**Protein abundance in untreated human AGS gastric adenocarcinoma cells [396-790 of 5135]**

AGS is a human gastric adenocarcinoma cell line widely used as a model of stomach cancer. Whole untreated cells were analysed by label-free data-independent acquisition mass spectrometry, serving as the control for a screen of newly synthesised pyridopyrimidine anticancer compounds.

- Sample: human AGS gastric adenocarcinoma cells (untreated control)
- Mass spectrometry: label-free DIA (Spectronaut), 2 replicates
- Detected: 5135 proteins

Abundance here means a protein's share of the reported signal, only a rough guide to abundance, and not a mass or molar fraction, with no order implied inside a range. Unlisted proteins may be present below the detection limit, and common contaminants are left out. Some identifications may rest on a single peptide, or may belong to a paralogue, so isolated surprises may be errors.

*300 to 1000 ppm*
- ADSS2 Adenylosuccinate synthetase isozyme 2
- AHSA1 Activator of 90 kDa heat shock protein ATPase homolog 1
- AK3 GTP:AMP phosphotransferase AK3, mitochondrial
- AKR1B1 Aldo-keto reductase family 1 member B1
- APMAP Adipocyte plasma membrane-associated protein
- ARHGDIA Rho GDP-dissociation inhibitor 1
- ARPC2 Actin-related protein 2/3 complex subunit 2
- ASPH Aspartyl/asparaginyl beta-hydroxylase
- ATIC Bifunctional purine biosynthesis protein ATIC
- ATP5F1C ATP synthase F(1) complex subunit gamma, mitochondrial
- BLVRB Flavin reductase (NADPH)
- C1GALT1 Glycoprotein-N-acetylgalactosamine 3-beta-galactosyltransferase 1
- CACYBP Calcyclin-binding protein
- CALU Calumenin
- CAPG Macrophage-capping protein
- CAPZA1 F-actin-capping protein subunit alpha-1
- CBX3 Chromobox protein homolog 3
- CCT7 T-complex protein 1 subunit eta
- CDC42 Cell division control protein 42 homolog
- CEACAM6 Cell adhesion molecule CEACAM6
- CRYZ Quinone oxidoreductase
- CSE1L Exportin-2
- CSTB Cystatin-B
- CTNND1 Catenin delta-1
- CTSA Lysosomal protective protein
- CYB5R3 NADH-cytochrome b5 reductase 3
- DCTN2 Dynactin subunit 2
- DDX17 Probable ATP-dependent RNA helicase DDX17
- DENND4C DENN domain-containing protein 4C
- DPYSL3 Dihydropyrimidinase-related protein 3
- DR1 Protein Dr1
- DRG1 Developmentally-regulated GTP-binding protein 1
- DYNC1H1 Cytoplasmic dynein 1 heavy chain 1
- DYNLL1 Dynein light chain 1, cytoplasmic
- EDF1 Endothelial differentiation-related factor 1
- EIF3CL/EIF3C Eukaryotic translation initiation factor 3 subunit C-like protein
- EIF4A3 Eukaryotic initiation factor 4A-III
- EIF4B Eukaryotic translation initiation factor 4B
- EIF5 Eukaryotic translation initiation factor 5
- EIF6 Eukaryotic translation initiation factor 6
- EPRS1 Bifunctional glutamate/proline--tRNA ligase
- EPS8L2 Epidermal growth factor receptor kinase substrate 8-like protein 2
- ERP44 Endoplasmic reticulum resident protein 44
- FASN Fatty acid synthase
- FDXR NADPH:adrenodoxin oxidoreductase, mitochondrial
- FKBP3 Peptidyl-prolyl cis-trans isomerase FKBP3
- GNAS Guanine nucleotide-binding protein G(s) subunit alpha isoforms short
- GNB2 Guanine nucleotide-binding protein G(I)/G(S)/G(T) subunit beta-2
- GSTM3 Glutathione S-transferase Mu 3
- H2AC21 Histone H2A type 2-B
- HDLBP Vigilin
- HEXB Beta-hexosaminidase subunit beta
- HYOU1 Hypoxia up-regulated protein 1
- IDH2 Isocitrate dehydrogenase [NADP], mitochondrial
- KARS1 Lysine--tRNA ligase
- KHSRP Far upstream element-binding protein 2
- LMAN2 Vesicular integral-membrane protein VIP36
- LRRC59 Leucine-rich repeat-containing protein 59
- LSM3 U6 snRNA-associated Sm-like protein LSm3
- LTA4H Leukotriene A-4 hydrolase
- MAPRE1 Microtubule-associated protein RP/EB family member 1
- MSN Moesin
- NAXE NAD(P)H-hydrate epimerase
- NUTF2 Nuclear transport factor 2
- OAS3 2'-5'-oligoadenylate synthase 3
- OLA1 Obg-like ATPase 1
- PABPC4 Polyadenylate-binding protein 4
- PAFAH1B3 Platelet-activating factor acetylhydrolase IB subunit alpha1
- PARP1 Poly [ADP-ribose] polymerase 1
- PDCD6IP Programmed cell death 6-interacting protein
- PDLIM5 PDZ and LIM domain protein 5
- PEBP1 Phosphatidylethanolamine-binding protein 1
- POTEF POTE ankyrin domain family member F
- PPL Periplakin
- PRPF4 U4/U6 small nuclear ribonucleoprotein Prp4
- PRRC2C Protein PRRC2C
- PSAT1 Phosphoserine aminotransferase
- PSMA1 Proteasome subunit alpha type-1
- PSMB1 Proteasome subunit beta type-1
- PSMB6 Proteasome subunit beta type-6
- PSMC1 26S proteasome regulatory subunit 4
- PSMD8 26S proteasome non-ATPase regulatory subunit 8
- RAB6A Ras-related protein Rab-6A
- RAB7A Ras-related protein Rab-7a
- RBM14 RNA-binding protein 14
- RBM25 RNA-binding protein 25
- RBMX RNA-binding motif protein, X chromosome
- RCC2 Protein RCC2
- RPL10 Large ribosomal subunit protein uL16
- RPL32 Large ribosomal subunit protein eL32
- RPS17 Small ribosomal subunit protein eS17
- RRBP1 Ribosome-binding protein 1
- RSL1D1 Ribosomal L1 domain-containing protein 1
- RTCB RNA-splicing ligase RtcB homolog
- SHMT2 Serine hydroxymethyltransferase, mitochondrial
- SLC12A2 Solute carrier family 12 member 2
- SLC25A24 Mitochondrial adenyl nucleotide antiporter SLC25A24
- SLC3A2 Amino acid transporter heavy chain SLC3A2
- SND1 Staphylococcal nuclease domain-containing protein 1
- SNRNP200 U5 small nuclear ribonucleoprotein 200 kDa helicase
- SNRNP70 U1 small nuclear ribonucleoprotein 70 kDa
- SRM Spermidine synthase
- SRP9 Signal recognition particle 9 kDa protein
- SRSF2 Serine/arginine-rich splicing factor 2
- SRSF4 Serine/arginine-rich splicing factor 4
- SRSF7 Serine/arginine-rich splicing factor 7
- TBCA Tubulin-specific chaperone A
- TMED9 Transmembrane emp24 domain-containing protein 9
- TOP1 DNA topoisomerase 1
- TXNDC17 Thioredoxin domain-containing protein 17
- UBA2 SUMO-activating enzyme subunit 2
- UBE2I SUMO-conjugating enzyme UBC9
- UGP2 UTP--glucose-1-phosphate uridylyltransferase
- UQCRC1 Cytochrome b-c1 complex subunit 1, mitochondrial
- VAPA Vesicle-associated membrane protein-associated protein A
- YWHAH 14-3-3 protein eta
- YWHAQ 14-3-3 protein theta

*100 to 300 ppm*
- ABCB8 Mitochondrial potassium channel ATP-binding subunit
- ACAT1 Acetyl-CoA acetyltransferase, mitochondrial
- ACP1 Low molecular weight phosphotyrosine protein phosphatase
- ACTN3 Alpha-actinin-3
- ADAR Double-stranded RNA-specific adenosine deaminase
- ADH5 Alcohol dehydrogenase class-3
- ALDH7A1 Alpha-aminoadipic semialdehyde dehydrogenase
- ALYREF THO complex subunit 4
- AP1G1 AP-1 complex subunit gamma-1
- AP2A1 AP-2 complex subunit alpha-1
- AP2B1 AP-2 complex subunit beta
- AP2M1 AP-2 complex subunit mu
- APEH Acylamino-acid-releasing enzyme
- API5 Apoptosis inhibitor 5
- ARCN1 Coatomer subunit delta
- ARPC1B Actin-related protein 2/3 complex subunit 1B
- ATP5F1E/ATP5F1EP2 ATP synthase F(1) complex subunit epsilon, mitochondrial
- ATP5MG ATP synthase F(0) complex subunit g, mitochondrial
- ATP5PD ATP synthase peripheral stalk subunit d, mitochondrial
- ATP5PO ATP synthase peripheral stalk subunit OSCP, mitochondrial
- BANF1 Barrier-to-autointegration factor
- BAX Apoptosis regulator BAX
- BCL2L1 Bcl-2-like protein 1
- BOLA2 BolA-like protein 2
- C1QTNF12 Adipolin
- CAND1 Cullin-associated NEDD8-dissociated protein 1
- CAST Calpastatin
- CDC37 Hsp90 co-chaperone Cdc37
- CKMT1A Creatine kinase U-type, mitochondrial
- CLIC3 Chloride intracellular channel protein 3
- CLPX ATP-dependent clpX-like chaperone, mitochondrial
- CNN3 Calponin-3
- COPB2 Coatomer subunit beta'
- COPG1 Coatomer subunit gamma-1
- CORO1B Coronin-1B
- COTL1 Coactosin-like protein
- COX4I1 Cytochrome c oxidase subunit 4 isoform 1, mitochondrial
- COX5B Cytochrome c oxidase subunit 5B, mitochondrial
- CPNE1 Copine-1
- CRABP2 Cellular retinoic acid-binding protein 2
- CREBZF CREB/ATF bZIP transcription factor
- CSDE1 Cold shock domain-containing protein E1
- CSRP1 Cysteine and glycine-rich protein 1
- CTNNB1 Catenin beta-1
- CTSB Cathepsin B
- CYCS Cytochrome c
- DBNL Drebrin-like protein
- DCUN1D5 DCN1-like protein 5
- DDX1 ATP-dependent RNA helicase DDX1
- DDX46 Probable ATP-dependent RNA helicase DDX46
- DEK Protein DEK
- DHX15 ATP-dependent RNA helicase DHX15
- DIABLO Diablo IAP-binding mitochondrial protein
- DNAJB1 DnaJ homolog subfamily B member 1
- DNAJC3 DnaJ homolog subfamily C member 3
- DNM2 Dynamin-2
- DPP3 Dipeptidyl peptidase 3
- DPYSL2 Dihydropyrimidinase-related protein 2
- DYNLRB1 Dynein light chain roadblock-type 1
- ECH1 Delta(3,5)-Delta(2,4)-dienoyl-CoA isomerase, mitochondrial
- EIF1 Eukaryotic translation initiation factor 1
- EIF1AX Eukaryotic translation initiation factor 1A, X-chromosomal
- EIF2S2 Eukaryotic translation initiation factor 2 subunit 2
- EIF3A Eukaryotic translation initiation factor 3 subunit A
- EIF3B Eukaryotic translation initiation factor 3 subunit B
- EIF3D Eukaryotic translation initiation factor 3 subunit D
- EIF3G Eukaryotic translation initiation factor 3 subunit G
- EIF4E Eukaryotic translation initiation factor 4E
- EIF4G1 Eukaryotic translation initiation factor 4 gamma 1
- EIF4G2 Eukaryotic translation initiation factor 4 gamma 2
- ELAVL1 ELAV-like protein 1
- ELOC Elongin-C
- EML2 Echinoderm microtubule-associated protein-like 2
- ENSA Alpha-endosulfine
- EPB41L1 Band 4.1-like protein 1
- ERAL1 GTPase Era, mitochondrial
- ERH Enhancer of rudimentary homolog
- ERO1A ERO1-like protein alpha
- ESYT1 Extended synaptotagmin-1
- ESYT2 Extended synaptotagmin-2
- ETHE1 Persulfide dioxygenase ETHE1, mitochondrial
- EWSR1 RNA-binding protein EWS
- EXOSC7 Exosome complex component RRP42
- FHL2 Four and a half LIM domains protein 2
- FKBP4 Peptidyl-prolyl cis-trans isomerase FKBP4
- FUT8 Alpha-(1,6)-fucosyltransferase
- G3BP1 Ras GTPase-activating protein-binding protein 1
- GALNT2 Polypeptide N-acetylgalactosaminyltransferase 2
- GARS1 Glycine--tRNA ligase
- GCN1 Stalled ribosome sensor GCN1
- GFUS GDP-L-fucose synthase
- GLG1 Golgi apparatus protein 1
- GLOD4 Glyoxalase domain-containing protein 4
- GMDS GDP-mannose 4,6 dehydratase
- GNAI2 Guanine nucleotide-binding protein G(i) subunit alpha-2
- GNL3 Guanine nucleotide-binding protein-like 3
- GRN Progranulin
- GRSF1 G-rich sequence factor 1
- GSN Gelsolin
- GSS Glutathione synthetase
- GTF2F2 General transcription factor IIF subunit 2
- H3-3A Histone H3.3
- H3C15 Histone H3.2
- HADHA Trifunctional enzyme subunit alpha, mitochondrial
- HADHB Trifunctional enzyme subunit beta, mitochondrial
- HARS1 Histidine--tRNA ligase, cytoplasmic
- HECTD1 E3 ubiquitin-protein ligase HECTD1
- HINT1 Adenosine 5'-monophosphoramidase HINT1
- HM13 Signal peptide peptidase
- HMGA1 High mobility group protein HMG-I/HMG-Y
- HMGB2 High mobility group protein B2
- HNRNPDL Heterogeneous nuclear ribonucleoprotein D-like
- HNRNPF Heterogeneous nuclear ribonucleoprotein F
- HNRNPH3 Heterogeneous nuclear ribonucleoprotein H3
- HNRNPUL1 Heterogeneous nuclear ribonucleoprotein U-like protein 1
- HSD17B10 3-hydroxyacyl-CoA dehydrogenase type-2
- HSD17B4 Peroxisomal multifunctional enzyme type 2
- IARS1 Isoleucine--tRNA ligase, cytoplasmic
- IL18 Interleukin-18
- ILF2 Interleukin enhancer-binding factor 2
- IMPDH1 Inosine-5'-monophosphate dehydrogenase 1
- IMUP Immortalization up-regulated protein
- IPO5 Importin-5
- IPO7 Importin-7
- ITGA2 Integrin alpha-2
- ITGA6 Integrin alpha-6
- ITGB1 Integrin beta-1
- ITGB4 Integrin beta-4
- JPT1 Jupiter microtubule associated homolog 1
- JPT2 Jupiter microtubule associated homolog 2
- JUP Junction plakoglobin
- KCNQ1DN KCNQ1 downstream neighbor protein
- KHDRBS1 KH domain-containing, RNA-binding, signal transduction-associated protein 1
- KIF5B Kinesin-1 heavy chain
- KTN1 Kinectin
- LIMA1 LIM domain and actin-binding protein 1
- MAGOHB Protein mago nashi homolog 2
- MAP1LC3B2/MAP1LC3B Microtubule-associated protein 1 light chain 3 beta 2
- MAT2A S-adenosylmethionine synthase isoform type-2
- MATR3 Matrin-3
- MESD LRP chaperone MESD
- MYO18A Unconventional myosin-XVIIIa
- MYOF Myoferlin
- NAA15 N-alpha-acetyltransferase 15, NatA auxiliary subunit
- NANS N-acetylneuraminate-9-phosphate synthase
- NEDD8 Ubiquitin-like protein NEDD8
- NME1 Nucleoside diphosphate kinase A
- NPEPPS Puromycin-sensitive aminopeptidase
- NRAS GTPase NRas
- NUP133 Nuclear pore complex protein Nup133
- OGDH 2-oxoglutarate dehydrogenase complex component E1
- PAICS Bifunctional phosphoribosylaminoimidazole carboxylase/phosphoribosylaminoimidazole succinocarboxamide synthetase
- PCBD1 Pterin-4-alpha-carbinolamine dehydratase
- PCNP PEST proteolytic signal-containing nuclear protein
- PDCD5 Programmed cell death protein 5
- PDHA1 Pyruvate dehydrogenase E1 component subunit alpha, somatic form, mitochondrial
- PDLIM7 PDZ and LIM domain protein 7
- PEPD Xaa-Pro dipeptidase
- PFDN2 Prefoldin subunit 2
- PFKL ATP-dependent 6-phosphofructokinase, liver type
- PGM1 Phosphoglucomutase-1
- PGM2L1 Glucose 1,6-bisphosphate synthase
- PGRMC1 Membrane-associated progesterone receptor component 1
- PGRMC2 Membrane-associated progesterone receptor component 2
- PLP1 Myelin proteolipid protein
- PLS3 Plastin-3
- PODXL Podocalyxin
- POLB DNA polymerase beta
- POR NADPH--cytochrome P450 reductase
- POTEJ POTE ankyrin domain family member J
- PPP1CA Serine/threonine-protein phosphatase PP1-alpha catalytic subunit
- PPP2R5A Serine/threonine-protein phosphatase 2A 56 kDa regulatory subunit alpha isoform
- PPP2R5D Serine/threonine-protein phosphatase 2A 56 kDa regulatory subunit delta isoform
- PRDX4 Peroxiredoxin-4
- PRDX5 Peroxiredoxin-5, mitochondrial
- PRPF19 Pre-mRNA-processing factor 19
- PSMA2 Proteasome subunit alpha type-2
- PSMA3 Proteasome subunit alpha type-3
- PSMA5 Proteasome subunit alpha type-5
- PSMB2 Proteasome subunit beta type-2
- PSMB7 Proteasome subunit beta type-7
- PSMC2 26S proteasome regulatory subunit 7
- PSMC3 26S proteasome regulatory subunit 6A
- PSMC5 26S proteasome regulatory subunit 8
- PSMD1 26S proteasome non-ATPase regulatory subunit 1
- PSMD11 26S proteasome non-ATPase regulatory subunit 11
- PSMD14 26S proteasome non-ATPase regulatory subunit 14
- PSMD2 26S proteasome non-ATPase regulatory subunit 2
- PSMD3 26S proteasome non-ATPase regulatory subunit 3
- PSMD7 26S proteasome non-ATPase regulatory subunit 7
- PSME2 Proteasome activator complex subunit 2
- PSME3 Proteasome activator complex subunit 3
- PYGB Glycogen phosphorylase, brain form
- QARS1 Glutamine--tRNA ligase
- RAB10 Ras-related protein Rab-10
- RAB14 Ras-related protein Rab-14
- RAB2A Ras-related protein Rab-2A
- RAD23B UV excision repair protein RAD23 homolog B
- RANBP1 Ran-specific GTPase-activating protein
- RANGAP1 Ran GTPase-activating protein 1
- RAP1B Ras-related protein Rap-1b
- RAPGEF1 Rap guanine nucleotide exchange factor 1
- RARS1 Arginine--tRNA ligase, cytoplasmic
- RCC1 Regulator of chromosome condensation
- RCN1 Reticulocalbin-1
- RNH1 Ribonuclease inhibitor
- RNPS1 RNA-binding protein with serine-rich domain 1
- RPL19 Large ribosomal subunit protein eL19
- RPL29 Large ribosomal subunit protein eL29
- RPL36A Large ribosomal subunit protein eL42
- RPL37A Large ribosomal subunit protein eL43
- RPS21 Small ribosomal subunit protein eS21
- RPS24 Small ribosomal subunit protein eS24
- RPS27L Ribosomal protein eS27-like
- RPS29 Small ribosomal subunit protein uS14
- RUVBL1 RuvB-like 1
- S100A13 Protein S100-A13
- S100A14 Protein S100-A14
- S100A16 Protein S100-A16
- SAE1 SUMO-activating enzyme subunit 1
- SAR1A Small COPII coat GTPase SAR1A
- SARS1 Serine--tRNA ligase, cytoplasmic
- SBDS Ribosome maturation protein SBDS
- SCP2 Sterol carrier protein 2
- SEC22B Vesicle-trafficking protein SEC22b
- SEPTIN11 Septin-11
- SEPTIN7 Septin-7
- SEPTIN9 Septin-9
- SERPINB5 Serpin B5
- SF3B1 Splicing factor 3B subunit 1
- SF3B3 Splicing factor 3B subunit 3
- SFXN1 Sideroflexin-1
- SFXN3 Sideroflexin-3
- SH3BGRL3 SH3 domain-binding glutamic acid-rich-like protein 3
- SKP1 S-phase kinase-associated protein 1
- SNRPD1 Small nuclear ribonucleoprotein Sm D1
- SNRPF Small nuclear ribonucleoprotein F
- SNX2 Sorting nexin-2
- SNX3 Sorting nexin-3
- SORD Sorbitol dehydrogenase
- SPCS1 Signal peptidase complex subunit 1
- SRI Sorcin
- SRP54 Signal recognition particle subunit SRP54
- SRRT Serrate RNA effector molecule homolog
- SRSF3 Serine/arginine-rich splicing factor 3
- SRSF6 Serine/arginine-rich splicing factor 6
- SSBP1 Single-stranded DNA-binding protein, mitochondrial
- SSR1 Translocon-associated protein subunit alpha
- STT3A Dolichyl-diphosphooligosaccharide--protein glycosyltransferase subunit STT3A
- STX4 Syntaxin-4
- SUMO3 Small ubiquitin-related modifier 3
- SUPT16H FACT complex subunit SPT16
- SYNGR2 Synaptogyrin-2
- TAPBP Tapasin
- TJP2 Tight junction protein 2
- TLE2 Transducin-like enhancer protein 2
- TLN1 Talin-1
- TMCO1 Calcium load-activated calcium channel
- TMPO Lamina-associated polypeptide 2, isoforms beta/gamma
- TMX1 Thioredoxin-related transmembrane protein 1
- TP53I3 Quinone oxidoreductase PIG3
- TPD52L2 Tumor protein D54
- TUBB8 Tubulin beta-8 chain
- TUT7 Terminal uridylyltransferase 7
- U2AF1 Splicing factor U2AF 35 kDa subunit
- U2AF2 Splicing factor U2AF 65 kDa subunit
- UBE2D2 Ubiquitin-conjugating enzyme E2 D2
- UBE2M NEDD8-conjugating enzyme Ubc12
- UFL1 E3 UFM1-protein ligase 1
- USP5 Ubiquitin carboxyl-terminal hydrolase 5
- UTP14A U3 small nucleolar RNA-associated protein 14 homolog A
- VDAC1 Non-selective voltage-gated ion channel VDAC1
- VPS26A Vacuolar protein sorting-associated protein 26A
- VPS35 Vacuolar protein sorting-associated protein 35
- WARS1 Tryptophan--tRNA ligase, cytoplasmic
- YBX1 Y-box-binding protein 1
- YWHAG 14-3-3 protein gamma
- ZYX Zyxin